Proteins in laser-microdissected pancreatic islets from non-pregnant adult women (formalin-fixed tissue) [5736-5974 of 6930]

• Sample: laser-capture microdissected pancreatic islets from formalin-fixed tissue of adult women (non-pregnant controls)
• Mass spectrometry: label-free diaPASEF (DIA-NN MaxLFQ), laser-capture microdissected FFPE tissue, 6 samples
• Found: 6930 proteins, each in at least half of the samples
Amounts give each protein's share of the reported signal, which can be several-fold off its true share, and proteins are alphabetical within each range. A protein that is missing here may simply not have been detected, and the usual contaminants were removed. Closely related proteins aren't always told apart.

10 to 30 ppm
Gene	Accession	Protein name
ABCC3	O15438	ATP-binding cassette sub-family C member 3
ACOT8	O14734	Acyl-coenzyme A thioesterase 8
ACOX3	O15254	Peroxisomal acyl-coenzyme A oxidase 3
ADGRE5	P48960	Adhesion G protein-coupled receptor E5
AFMID	Q63HM1	Kynurenine formamidase
AKT3	Q9Y243	RAC-gamma serine/threonine-protein kinase
ANAPC16	Q96DE5	Anaphase-promoting complex subunit 16
ANKS1A	Q92625	Ankyrin repeat and SAM domain-containing protein 1A
ARHGAP32	A7KAX9	Rho GTPase-activating protein 32
ARID2	Q68CP9	AT-rich interactive domain-containing protein 2
ASPHD1	Q5U4P2	Aspartate beta-hydroxylase domain-containing protein 1
ATR	Q13535	Serine/threonine-protein kinase ATR
BCL2L15	Q5TBC7	Bcl-2-like protein 15
C1QC	P02747	Complement C1q subcomponent subunit C
CABLES1	Q8TDN4	CDK5 and ABL1 enzyme substrate 1
CAMKK1	Q8N5S9	Calcium/calmodulin-dependent protein kinase kinase 1
CCDC25	Q86WR0	Coiled-coil domain-containing protein 25
CCDC97	Q96F63	Coiled-coil domain-containing protein 97
CCNYL1	Q8N7R7	Cyclin-Y-like protein 1
CCPG1	Q9ULG6	Cell cycle progression protein 1
CD163	Q86VB7	Scavenger receptor cysteine-rich type 1 protein M130
CD74	P04233	HLA class II histocompatibility antigen gamma chain
CDC123	O75794	Translation initiation factor eIF2 assembly protein
CDC27	P30260	Cell division cycle protein 27 homolog
CDH13	P55290	Cadherin-13
CDKAL1	Q5VV42	Threonylcarbamoyladenosine tRNA methylthiotransferase
CDNF	Q49AH0	Cerebral dopamine neurotrophic factor
CHD6	Q8TD26	Chromodomain-helicase-DNA-binding protein 6
CLIC6	Q96NY7	Chloride intracellular channel protein 6
CNNM1	Q9NRU3	Metal transporter CNNM1
COLGALT2	Q8IYK4	Procollagen galactosyltransferase 2
COQ3	Q9NZJ6	Ubiquinone biosynthesis O-methyltransferase, mitochondrial
CORO2A	Q92828	Coronin-2A
CPNE4	Q96A23	Copine-4
CRY2	Q49AN0	Cryptochrome-2
CRYBG3	Q68DQ2	Very large A-kinase anchor protein
CSNK1E	P49674	Casein kinase I isoform epsilon
CTNND2	Q9UQB3	Catenin delta-2
CYBB	P04839	NADPH oxidase 2
DAB2IP	Q5VWQ8	Disabled homolog 2-interacting protein
DAXX	Q9UER7	Death domain-associated protein 6
DDX10	Q13206	Probable ATP-dependent RNA helicase DDX10
DENND4B	O75064	DENN domain-containing protein 4B
DENND6A	Q8IWF6	Protein DENND6A
DEPDC5	O75140	GATOR1 complex protein DEPDC5
DGKA	P23743	Diacylglycerol kinase alpha
DGKQ	P52824	Diacylglycerol kinase theta
DHX8	Q14562	ATP-dependent RNA helicase DHX8
DLK1	P80370	Protein delta homolog 1
DMAP1	Q9NPF5	DNA methyltransferase 1-associated protein 1
DMGDH	Q9UI17	Dimethylglycine dehydrogenase, mitochondrial
DOCK10	Q96BY6	Dedicator of cytokinesis protein 10
DOLK	Q9UPQ8	Dolichol kinase
DVL3	Q92997	Segment polarity protein dishevelled homolog DVL-3
DXO	O77932	Decapping and exoribonuclease protein
DYRK1A	Q13627	Dual specificity tyrosine-phosphorylation-regulated kinase 1A
DZIP3	Q86Y13	E3 ubiquitin-protein ligase DZIP3
EED	O75530	Polycomb protein EED
EEIG1	Q5T9C2	Early estrogen-induced gene 1 protein
ELP6	Q0PNE2	Elongator complex protein 6
ENPP5	Q9UJA9	Ectonucleotide pyrophosphatase/phosphodiesterase family member 5
EPN3	Q9H201	Epsin-3
ERCC2	P18074	General transcription and DNA repair factor IIH helicase subunit XPD
ETNK2	Q9NVF9	Ethanolamine kinase 2
EXTL3	O43909	Exostosin-like 3
F2	P00734	Prothrombin
FBXO17	Q96EF6	F-box only protein 17
FBXO21	O94952	F-box only protein 21
FBXO44	Q9H4M3	F-box only protein 44
FBXW11	Q9UKB1	F-box/WD repeat-containing protein 11
FLRT2	O43155	Leucine-rich repeat transmembrane protein FLRT2
FRAS1	Q86XX4	Extracellular matrix organizing protein FRAS1
FREM2	Q5SZK8	FRAS1-related extracellular matrix protein 2
GBP1	P32455	Guanylate-binding protein 1
GCAT	O75600	2-amino-3-ketobutyrate coenzyme A ligase, mitochondrial
GDE1	Q9NZC3	Glycerophosphodiester phosphodiesterase 1
GNG5	P63218	Guanine nucleotide-binding protein G(I)/G(S)/G(O) subunit gamma-5
GNG7	O60262	Guanine nucleotide-binding protein G(I)/G(S)/G(O) subunit gamma-7
GORAB	Q5T7V8	RAB6-interacting golgin
GPN1	Q9HCN4	GPN-loop GTPase 1
GSTA1	P08263	Glutathione S-transferase A1
GTF2E2	P29084	Transcription initiation factor IIE subunit beta
GUF1	Q8N442	Translation factor GUF1, mitochondrial
HCK	P08631	Tyrosine-protein kinase HCK
HEATR5A	Q86XA9	HEAT repeat-containing protein 5A
HLCS	P50747	Biotin--protein ligase
HRG	P04196	Histidine-rich glycoprotein
HSD3B7	Q9H2F3	3 beta-hydroxysteroid dehydrogenase type 7
IGFALS	P35858	Insulin-like growth factor-binding protein complex acid labile subunit
INTS14	Q96SY0	Integrator complex subunit 14
INTS4	Q96HW7	Integrator complex subunit 4
INTS7	Q9NVH2	Integrator complex subunit 7
ISLR	O14498	Immunoglobulin superfamily containing leucine-rich repeat protein
ITM2C	Q9NQX7	Integral membrane protein 2C
KBTBD7	Q8WVZ9	Kelch repeat and BTB domain-containing protein 7
KCTD18	Q6PI47	BTB/POZ domain-containing protein KCTD18
KIAA1143	Q96AT1	Uncharacterized protein KIAA1143
KLKB1	P03952	Plasma kallikrein
KMT2D	O14686	Histone-lysine N-methyltransferase 2D
LDLR	P01130	Low-density lipoprotein receptor
LENG8	Q96PV6	Leukocyte receptor cluster member 8
LIMD1	Q9UGP4	LIM domain-containing protein 1
LY75	O60449	Lymphocyte antigen 75
LYAR	Q9NX58	Cell growth-regulating nucleolar protein
MANBA	O00462	Beta-mannosidase
MAP3K5	Q99683	Mitogen-activated protein kinase kinase kinase 5
MAP4K4	O95819	Mitogen-activated protein kinase kinase kinase kinase 4
MAPK12	P53778	Mitogen-activated protein kinase 12
MCTP2	Q6DN12	Multiple C2 and transmembrane domain-containing protein 2
MEMO1	Q9Y316	Protein MEMO1
MFSD3	Q96ES6	Major facilitator superfamily domain-containing protein 3
MGP	P08493	Matrix Gla protein
MISP	Q8IVT2	Mitotic interactor and substrate of PLK1
MON1A	Q86VX9	Vacuolar fusion protein MON1 homolog A
MORF4L2	Q15014	Mortality factor 4-like protein 2
MRC1	P22897	Macrophage mannose receptor 1
MRPL20	Q9BYC9	Large ribosomal subunit protein bL20m
MT-CO3	P00414	Cytochrome c oxidase subunit 3
MTFP1	Q9UDX5	Mitochondrial fission process protein 1
MX1	P20591	Interferon-induced GTP-binding protein Mx1
MYL6B	P14649	Myosin light chain 6B
N4BP1	O75113	NEDD4-binding protein 1
NBEAL1	Q6ZS30	Neurobeachin-like protein 1
NCCRP1	Q6ZVX7	F-box only protein 50
NEDD1	Q8NHV4	Protein NEDD1
NF2	P35240	Merlin
NFATC2IP	Q8NCF5	NFATC2-interacting protein
NFIX	Q14938	Nuclear factor 1 X-type
NMT2	O60551	Glycylpeptide N-tetradecanoyltransferase 2
NOA1	Q8NC60	Nitric oxide-associated protein 1
NOC3L	Q8WTT2	Nucleolar complex protein 3 homolog
NOP14	P78316	Nucleolar protein 14
NR2F6	P10588	Nuclear receptor subfamily 2 group F member 6
NRXN1	Q9ULB1	Neurexin-1
ORC4	O43929	Origin recognition complex subunit 4
ORMDL2	Q53FV1	ORM1-like protein 2
P4HA1	P13674	Prolyl 4-hydroxylase subunit alpha-1
PARG	Q86W56	Poly(ADP-ribose) glycohydrolase
PHACTR2	O75167	Phosphatase and actin regulator 2
PHF10	Q8WUB8	PHD finger protein 10
PHF8	Q9UPP1	Histone lysine demethylase PHF8
PIAS1	O75925	E3 SUMO-protein ligase PIAS1
PIGQ	Q9BRB3	Phosphatidylinositol N-acetylglucosaminyltransferase subunit Q
PIK3C2B	O00750	Phosphatidylinositol 4-phosphate 3-kinase C2 domain-containing subunit beta
PITPNM2	Q9BZ72	Membrane-associated phosphatidylinositol transfer protein 2
PLA2G4A	P47712	Cytosolic phospholipase A2
PLPP1	O14494	Phospholipid phosphatase 1
PLXNB1	O43157	Plexin-B1
PNO1	Q9NRX1	RNA-binding protein PNO1
POLD2	P49005	DNA polymerase delta subunit 2
POLR1F	Q3B726	DNA-directed RNA polymerase I subunit RPA43
POMP	Q9Y244	Proteasome maturation protein
POMT2	Q9UKY4	Protein O-mannosyl-transferase 2
PPP1R10	Q96QC0	Serine/threonine-protein phosphatase 1 regulatory subunit 10
PPP4R3B	Q5MIZ7	Serine/threonine-protein phosphatase 4 regulatory subunit 3B
PROS1	P07225	Vitamin K-dependent protein S
PSME3IP1	Q9GZU8	PSME3-interacting protein
PTGIS	Q16647	Prostacyclin synthase
PTPRC	P08575	Receptor-type tyrosine-protein phosphatase C
PYGO2	Q9BRQ0	Pygopus homolog 2
RAB15	P59190	Ras-related protein Rab-15
RAB20	Q9NX57	Ras-related protein Rab-20
RAB27B	O00194	Ras-related protein Rab-27B
RABL2A/RABL2B	Q9UBK7	Rab-like protein 2A
RALYL	Q86SE5	RNA-binding Raly-like protein
RAPGEF1	Q13905	Rap guanine nucleotide exchange factor 1
RARRES2	Q99969	Retinoic acid receptor responder protein 2
REG4	Q9BYZ8	Regenerating islet-derived protein 4
REL	Q04864	Proto-oncogene c-Rel
RIPK3	Q9Y572	Receptor-interacting serine/threonine-protein kinase 3
RNASEL	Q05823	2-5A-dependent ribonuclease
RNF181	Q9P0P0	E3 ubiquitin-protein ligase RNF181
ROBO1	Q9Y6N7	Roundabout homolog 1
ROBO2	Q9HCK4	Roundabout homolog 2
RPF1	Q9H9Y2	Ribosome production factor 1
SEC14L2	O76054	SEC14-like protein 2
SEMA3E	O15041	Semaphorin-3E
SERPINA12	Q8IW75	Serpin A12
SETD1A	O15047	Histone-lysine N-methyltransferase SETD1A
SGK3	Q96BR1	Serine/threonine-protein kinase Sgk3
SH2B1	Q9NRF2	SH2B adapter protein 1
SIRT1	Q96EB6	NAD-dependent protein deacetylase sirtuin-1
SIRT6	Q8N6T7	NAD-dependent protein deacylase sirtuin-6
SLC16A10	Q8TF71	Monocarboxylate transporter 10
SLC20A2	Q08357	Sodium-dependent phosphate transporter 2
SLC27A6	Q9Y2P4	Long-chain fatty acid transport protein 6
SLC30A5	Q8TAD4	Proton-coupled zinc antiporter SLC30A5
SLC4A8	Q2Y0W8	Electroneutral sodium bicarbonate exchanger 1
SLC67A1	Q96BI1	Solute carrier family 67 member A1
SMARCAL1	Q9NZC9	SWI/SNF-related matrix-associated actin-dependent regulator of chromatin subfamily A-like protein 1
SNCG	O76070	Gamma-synuclein
SNX30	Q5VWJ9	Sorting nexin-30
SPATS2	Q86XZ4	Spermatogenesis-associated serine-rich protein 2
SPICE1	Q8N0Z3	Spindle and centriole-associated protein 1
SPP1	P10451	Osteopontin
STARD7	Q9NQZ5	StAR-related lipid transfer protein 7, mitochondrial
STAU2	Q9NUL3	Double-stranded RNA-binding protein Staufen homolog 2
STXBP4	Q6ZWJ1	Syntaxin-binding protein 4
SYK	P43405	Tyrosine-protein kinase SYK
TADA2B	Q86TJ2	Transcriptional adapter 2-beta
TAF5	Q15542	Transcription initiation factor TFIID subunit 5
TASOR	Q9UK61	Protein TASOR
TBXAS1	P24557	Thromboxane-A synthase
TECPR2	O15040	Tectonin beta-propeller repeat-containing protein 2
TEFM	Q96QE5	Transcription elongation factor, mitochondrial
TEX261	Q6UWH6	Protein TEX261
TLCD4	Q96MV1	TLC domain-containing protein 4
TLE2	Q04725	Transducin-like enhancer protein 2
TLR3	O15455	Toll-like receptor 3
TMEM30B	Q3MIR4	Cell cycle control protein 50B
TMEM35B	Q8NCS4	Transmembrane protein 35B
TNRC6B	Q9UPQ9	Trinucleotide repeat-containing gene 6B protein
TRIM24	O15164	Transcription intermediary factor 1-alpha
TRIT1	Q9H3H1	tRNA dimethylallyltransferase
TRMT1L	Q7Z2T5	tRNA (guanine(27)-N(2))-dimethyltransferase
TSPYL4	Q9UJ04	Testis-specific Y-encoded-like protein 4
UBA7	P41226	Ubiquitin-like modifier-activating enzyme 7
UBQLN4	Q9NRR5	Ubiquilin-4
UEVLD	Q8IX04	Ubiquitin-conjugating enzyme E2 variant 3
UHRF2	Q96PU4	E3 ubiquitin-protein ligase UHRF2
ULK3	Q6PHR2	Serine/threonine-protein kinase ULK3
UNC93B1	Q9H1C4	Protein unc-93 homolog B1
UNK	Q9C0B0	RING finger protein unkempt homolog
URI1	O94763	Unconventional prefoldin RPB5 interactor 1
USP53	Q70EK8	Ubiquitin carboxyl-terminal hydrolase 53
UTP14A	Q9BVJ6	U3 small nucleolar RNA-associated protein 14 homolog A
UTP25	Q68CQ4	U3 small nucleolar RNA-associated protein 25 homolog
UTP6	Q9NYH9	U3 small nucleolar RNA-associated protein 6 homolog
VAMP3	Q15836	Vesicle-associated membrane protein 3
VRK2	Q86Y07	Serine/threonine-protein kinase VRK2
WAPL	Q7Z5K2	Wings apart-like protein homolog
WDR74	Q6RFH5	WD repeat-containing protein 74
WLS	Q5T9L3	Protein wntless homolog
XPO6	Q96QU8	Exportin-6
XRCC4	Q13426	DNA repair protein XRCC4
ZBTB16	Q05516	Zinc finger and BTB domain-containing protein 16
ZDHHC21	Q8IVQ6	Palmitoyltransferase ZDHHC21
ZNF148	Q9UQR1	Zinc finger protein 148
ZNF787	Q6DD87	Zinc finger protein 787